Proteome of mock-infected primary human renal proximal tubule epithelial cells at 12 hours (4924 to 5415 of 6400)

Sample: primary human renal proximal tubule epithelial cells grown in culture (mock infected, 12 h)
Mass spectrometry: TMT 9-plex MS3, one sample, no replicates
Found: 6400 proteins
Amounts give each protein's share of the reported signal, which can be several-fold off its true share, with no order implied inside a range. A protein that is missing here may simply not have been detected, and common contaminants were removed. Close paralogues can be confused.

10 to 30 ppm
gene	accession
AAGAB	Q6PD74
ABCB6	Q9NP58
ABCC3	O15438
ABHD4	Q8TB40
ABHD6	Q9BV23
ACP1	P24666
ACSM2A	Q08AH3
ACTBL2	Q562R1
ACYP1	G3V2U7
ADCY9	O60503
ADSS1	Q8N142
AFAP1	Q8N556
AGFG2	O95081
AKR1C1	Q04828
AKT3	Q9Y243
ALG2	Q9H553
ALMS1	Q8TCU4
AMOT	Q4VCS5
AMPD3	Q01432
APOO	Q9BUR5
ARHGEF16	Q5VV41
ARHGEF6	Q15052
ARK2N	Q96B23
ARL13B	Q3SXY8
ARL2	P36404
ARL6IP4	Q66PJ3
ARMC6	Q6NXE6
ARMC9	Q7Z3E5
ARV1	Q9H2C2
ATG2A	Q2TAZ0
ATP9A	O75110
ATPAF1	I3L448
B3GAT3	O94766
BAD	Q92934
BCR	P11274
BIVM-ERCC5	R4GMW8
BLOC1S3	Q6QNY0
BLTP3B	A0JNW5
BNIP3	Q12983
BNIP3L	O60238
BORCS6	Q96GS4
BRD10	Q5HYC2
BRD2	P25440
BRD3	Q15059
BRD8	Q9H0E9
BRD9	Q9H8M2
BSDC1	Q9NW68
BTBD2	Q9BX70
BTN3A3	O00478
C19orf25	Q9UFG5
C19orf53	Q9UNZ5
C2orf69	Q8N8R5
C3orf33	Q6P1S2
CAMK1	Q14012
CARD11	Q9BXL7
CARHSP1	Q9Y2V2
CBL	P22681
CBX8	Q9HC52
CCDC102A	Q96A19
CCDC134	Q9H6E4
CCDC51	Q96ER9
CCDC82	Q8N4S0
CCDC88C	Q9P219
CCNB1	P14635
CCNDBP1	O95273
CCNK	O75909
CCZ1B	P86790
CD14	P08571
CD40	P25942
CDA	P32320
CDC16	Q13042
CDC20	Q12834
CDC42EP3	Q9UKI2
CDH13	P55290
CDK12	Q9NYV4
CDK6	Q00534
CENPH	Q9H3R5
CEP112	Q8N8E3
CEP131	Q9UPN4
CETN3	E5RJF8
CHLSN	Q9BRJ6
CHML	P26374
CIAO3	Q9H6Q4
CLK1	P49759
CLNS1A	P54105
CLP1	E9PL17
CMTM3	Q96MX0
CMTR2	Q8IYT2
COL1A1	P02452
COL4A1	P02462
COMMD8	Q9NX08
COQ10B	Q9H8M1
COQ3	Q9NZJ6
COX11	Q9Y6N1
CPNE8	Q86YQ8
CPS1	P31327
CRACD	Q6ZU35
CROCC2	H7BZ55
CRY1	Q16526
CSNK1E	P49674
CSTF2	E7EWR4
CTDP1	Q9Y5B0
CTNNBIP1	Q9NSA3
CTSL	P07711
CYB5A	P00167
CYP4F11	Q9HBI6
DBR1	Q9UK59
DCAF7	P61962
DCLK1	O15075
DCUN1D3	Q8IWE4
DDX3Y	O15523
DDX49	Q9Y6V7
DHX8	Q14562
DMXL2	Q8TDJ6
DNAH5	Q8TE73
DNAJB9	Q9UBS3
DNAJC25	Q9H1X3
DPH2	Q9BQC3
DPY30	Q9C005
DSC2	Q02487
DSE	B7Z765
DSTYK	Q6XUX3
DTNB	O60941
DYNC2LI1	Q8TCX1
EDEM3	Q9BZQ6
EFNB1	P98172
EIF2B5	Q13144
EMC10	M0R2A0
ENPP1	P22413
ENTR1	Q96C92
ERCC5	P28715
ETV3	P41162
EXOSC2	Q13868
EXOSC6	Q5RKV6
FAAP100	Q0VG06
FAM171A1	Q5VUB5
FAM20C	Q8IXL6
FAM32A	Q9Y421
FAT3	Q8TDW7
FBLIM1	Q8WUP2
FBXO21	O94952
FBXO6	Q9NRD1
FCF1	Q9Y324
FHIP2B	Q86V87
FHIT	P49789
FIGNL1	Q6PIW4
FIS1	Q9Y3D6
FOLR1	P15328
FRMD5	Q7Z6J6
FRS2	Q8WU20
FTCD	O95954
FZD6	O60353
GAB1	Q13480
GABARAPL2	P60520
GALNS	P34059
GAREM1	Q9H706
GDPGP1	Q6ZNW5
GET1	O00258
GLRX2	Q9NS18
GNAI1	P63096
GPN1	Q9HCN4
GPR89B	P0CG08
GPSM1	Q86YR5
GPX7	Q96SL4
GSTM5	Q5T8R1
GTPBP2	Q9BX10
GUCY1B3	E9PCN2
GUF1	Q8N442
H0Y980	H0Y980
HAUS1	Q96CS2
HAUS3	Q68CZ6
HAUS4	Q9H6D7
HAUS8	Q9BT25
HDAC6	B4DZH6
HERC1	Q15751
HLCS	P50747
HMCES	Q96FZ2
HMG20B	Q9P0W2
HPF1	Q9NWY4
HSD17B7	P56937
HUS1	O60921
ICA1	Q05084
IFT57	Q9NWB7
IGFN1	Q86VF2
IL17RA	Q96F46
IL32	P24001
IMP4	Q96G21
ING1	Q9UK53
INTS8	Q75QN2
IPO11	Q9UI26
IPO8	O15397
IRAK2	O43187
IRF2	P14316
ISCA1	Q9BUE6
ITPK1	Q13572
ITPKC	Q96DU7
ITPRIPL2	Q3MIP1
KATNB1	Q9BVA0
KBTBD11	O94819
KCTD3	Q9Y597
KGD4	P82909
KIAA0930	Q6ICG6
KIN	O60870
KIRREL1	Q96J84
KLHL7	Q8IXQ5
KNOP1	Q1ED39
LAMA3	Q16787
LETMD1	Q6P1Q0
LIMK1	E9PC47
LPXN	O60711
LRCH4	O75427
LRP8	Q14114
LRRC58	Q96CX6
LSM14B	Q9BX40
LTV1	Q96GA3
LYSMD2	Q8IV50
LYST	Q99698
MACO1	Q8N5G2
MAK16	Q9BXY0
MAML2	Q8IZL2
MAP9	Q49MG5
MAPK6	Q16659
MBD3	O95983
MBNL1	Q9NR56
MCM8	Q9UJA3
MED22	Q15528
METTL16	Q86W50
METTL2B	Q6P1Q9
MFAP1	P55081
MGA	Q8IWI9
MGMT	P16455
MGST1	P10620
Mgu	P10746
MID2	Q9UJV3
MIER1	Q8N108
MLLT10	P55197
MNAT1	P51948
MOCOS	Q96EN8
MOSPD1	Q9UJG1
MPG	P29372
MPHOSPH8	Q99549
MRPL47	Q9HD33
MT1L	Q93083
MTA3	Q9BTC8
MTMR3	Q13615
MVK	Q03426
MYO15A	Q9UKN7
MYO5C	Q9NQX4
NAB2	Q15742
NABP2	Q9BQ15
NAGLU	P54802
NAPB	Q9H115
NAT1	F5H5R8
NCAPH	Q15003
NCOA2	Q15596
NCOA3	Q9Y6Q9
NCOA6	Q14686
NDC1	Q9BTX1
NDEL1	Q9GZM8
NDUFAF5	Q5TEU4
NDUFAF8	A1L188
NDUFB4	O95168
NEIL2	Q969S2
NEO1	Q92859
NHERF2	Q15599
NID1	P14543
NIN	Q8N4C6
NLE1	Q9NVX2
NMRAL1	Q9HBL8
NOPCHAP1	Q8N5I9
NOSIP	Q9Y314
NPTXR	O95502
NQO2	P16083
NR2F2	P24468
NRBF2	Q96F24
NSMAF	Q92636
NUDT19	A8MXV4
NUS1	Q96E22
OSBPL7	Q9BZF2
OSTC	Q9NRP0
OTUD6B	Q8N6M0
PAAT	Q9H8K7
PAG1	Q9NWQ8
PARL	Q9H300
PARP12	Q9H0J9
PBLD	P30039
PCDHGB5	Q9Y5G0
PDCD2L	Q9BRP1
PDK3	Q15120
PDLIM4	P50479
PDSS1	Q5T2R2
PDZD11	Q5EBL8
PEF1	Q9UBV8
PEX5	B4E0T2
PEX7	O00628
PFDN4	E9PQY2
PFKFB2	O60825
PFKFB4	Q16877
PGPEP1	Q9NXJ5
PHAF1	Q9BSU1
PHF2	O75151
PHF23	Q9BUL5
PIAS2	O75928
PIGO	Q8TEQ8
PIH1D1	Q9NWS0
PJA2	O43164
PKIB	Q5T0Z6
PLCD3	Q8N3E9
PLPP1	O14494
POLE3	Q9NRF9
POLR2C	P19387
POLR3F	Q9H1D9
POP7	O75817
PPIG	Q13427
PPP4C	P60510
PPP4R3B	Q5MIZ7
PRELID1	Q9Y255
PRKAG2	Q9UGJ0
PRKCE	Q02156
PRMT9	Q6P2P2
PRPF38A	Q8NAV1
PRPF39	Q86UA1
PRUNE1	Q86TP1
PSME4	Q14997
PTGR3	Q8N4Q0
PUM2	Q8TB72
PYROXD1	Q8WU10
QRSL1	Q9H0R6
QTRT1	Q9BXR0
QTRT2	Q9H974
RAB11FIP2	Q7L804
RAB12	Q6IQ22
RAB19	A4D1S5
RAB35	Q15286
RAB8B	Q92930
RASEF	Q8IZ41
RBBP8	I6L8A6
RBM3	P98179
RCOR1	Q9UKL0
RFFL	Q8WZ73
RGPD5	Q99666
RING1	Q06587
RNF175	Q8N4F7
RNGTT	O60942
ROMO1	P60602
RPL36AL	Q969Q0
RPLP1	P05386
RPP25L	Q8N5L8
RPS6KA5	O75582
RRAD	P55042
RRP36	Q96EU6
SCAI	Q8N9R8
SCAMP2	O15127
SCAPER	Q9BY12
SCD	O00767
SDE2	Q6IQ49
SDR39U1	Q9NRG7
SEC22A	Q96IW7
SEL1L3	Q68CR1
SELENOH	Q8IZQ5
SEMA4B	Q9NPR2
SF3A2	Q15428
SF3B6	Q9Y3B4
SGF29	Q96ES7
SGPP1	Q9BX95
SGSH	P51688
SH3BP5L	Q7L8J4
SHC1	P29353
SHCBP1	Q8NEM2
SHOC2	Q9UQ13
SHPK	Q9UHJ6
SIL1	D6REA1
SIRT3	Q9NTG7
SLC12A7	Q9Y666
SLC16A1	P53985
SLC17A3	O00476
SLC22A5	O76082
SLC25A21	Q9BQT8
SLC25A30	Q5SVS4
SLC2A13	Q96QE2
SLC35A1	P78382
SLC35B3	Q9H1N7
SLC35F6	Q8N357
SLFN13	Q68D06
SMIM20	Q8N5G0
SNIP1	Q8TAD8
SNRPF	P62306
SNX11	Q9Y5W9
SORBS1	Q9BX66
SPAG5	Q96R06
SPARC	P09486
SPAST	Q9UBP0
SRSF10	O75494
SSR1	P43307
STEEP1	Q9H5V9
STK32C	Q86UX6
STRN4	Q9NRL3
STX6	O43752
SUPT4H1	P63272
SUV39H2	Q9H5I1
SYNJ2	O15056
SYNPO	Q8N3V7
TAF10	Q12962
TASP1	Q9H6P5
TBC1D10B	Q4KMP7
TBC1D22A	Q8WUA7
TCEA3	O75764
TECPR2	O15040
TENM2	Q9NT68
TERF2	Q15554
TEX2	Q8IWB9
TFPI	P10646
THOC7	Q6I9Y2
TLE1	Q04724
TLK1	Q9UKI8
TLK2	Q86UE8
TMCO3	Q6UWJ1
TMED1	Q13445
TMED3	Q9Y3Q3
TMEM11	P17152
TMEM120A	Q9BXJ8
TMEM135	Q86UB9
TMEM165	Q9HC07
TMEM51	Q9NW97
TMEM70	Q9BUB7
TMEM87A	Q8NBN3
TNFAIP8L3	Q5GJ75
TNIP1	Q15025
TOR1A	O14656
TPP1	O14773
TPRG1L	Q5T0D9
TRADD	Q15628
TRAM1	Q15629
TRAPPC3	O43617
TRIAP1	O43715
TRIM13	O60858
TRIM26	Q12899
TRIM3	O75382
TRIT1	Q9H3H1
TSC22D3	Q99576
TSR2	Q969E8
TTC13	Q8NBP0
TTC19	Q6DKK2
TTC39C	Q8N584
TTF1	Q15361
TTPAL	Q9BTX7
UAP1	Q16222
UBAC2	Q8NBM4
UBE2C	O00762
UBE2J2	Q8N2K1
UBE4B	O95155
UNK	Q9C0B0
URB1	O60287
USP28	Q96RU2
USP3	Q9Y6I4
USP31	Q70CQ4
USP32	Q8NFA0
USP36	Q9P275
USP40	Q9NVE5
USP54	Q70EL1
USP9Y	O00507
VIRMA	Q69YN4
VPS33B	Q9H267
VPS37B	Q9H9H4
VPS37C	A5D8V6
VPS72	Q15906
WBP2	Q969T9
WBP4	O75554
WDR20	Q8TBZ3
WDR45B	Q5MNZ6
WDTC1	Q8N5D0
WFS1	O76024
WRNIP1	Q96S55
WWC2	Q6AWC2
XXYLT1	Q8NBI6
ZBTB20	Q9HC78
ZC3H12C	Q9C0D7
ZC3H8	Q8N5P1
ZCCHC24	Q8N2G6
ZDHHC13	Q8IUH4
ZDHHC20	Q5W0Z9
ZFAND3	Q9H8U3
ZFP36L1	Q07352
ZFP36L2	P47974
ZNF143	P52747
ZNF280D	Q6N043
ZNF451	Q9Y4E5
ZNF687	Q8N1G0
ZNF706	Q9Y5V0
ZNF740	Q8NDX6
ZNF830	Q96NB3
ZWILCH	Q9H900